Title: EPHB4 (Ephrin type-B receptor 4) in Macaca mulatta [A0A1D5R737]

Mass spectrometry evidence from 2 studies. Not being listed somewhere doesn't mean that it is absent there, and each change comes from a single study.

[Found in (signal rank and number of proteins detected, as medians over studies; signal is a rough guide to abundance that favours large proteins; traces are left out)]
- fallopian tube | rank 2400 of 6400 (1 study)
- ovary | rank 2200 of 4400 (1 study)
- spleen | rank 3100 of 6400 (1 study)
- kidney | rank 3300 of 5900 (1 study)
- carotid artery | rank 3100 of 4500 (1 study)

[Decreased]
- albumin-depleted amniotic fluid from pregnant rhesus macaques; gestation day 135 vs day 85: 1.4× (n=7)